== Gallus gallus Rho GTPase activating protein 17 (ARHGAP17) [A0A8V0Z535] ==

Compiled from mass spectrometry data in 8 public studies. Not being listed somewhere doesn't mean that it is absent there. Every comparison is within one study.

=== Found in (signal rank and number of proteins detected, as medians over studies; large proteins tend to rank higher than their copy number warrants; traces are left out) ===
- bursa of Fabricius (Gallus gallus with Reticuloendotheliosis virus) | #440 of 5600 (1 study)
- midbrain | #1400 of 5800 (1 study)
- brain | #1500 of 6300 (1 study)
- embryonic fibroblasts | #990 of 2300 (1 study)
- chondrogenic micromass culture | #1800 of 5900 (1 study)
- DT40 cells | #1800 of 4100 (1 study)
- liver | #2700 of 5300 (1 study)

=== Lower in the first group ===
- day 6 vs day 1 of chondrogenic culture — chondrogenic micromass cultures from chicken embryonic limb bud chondroprogenitor cells — 2.5x (n=3)

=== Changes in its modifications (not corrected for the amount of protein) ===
- S706+T723 phosphorylation (A0A3Q2U7Q5): 4 h incubation at 37.8 °C vs diapause — chicken embryos (blastoderm) — 1.3x lower (n=3)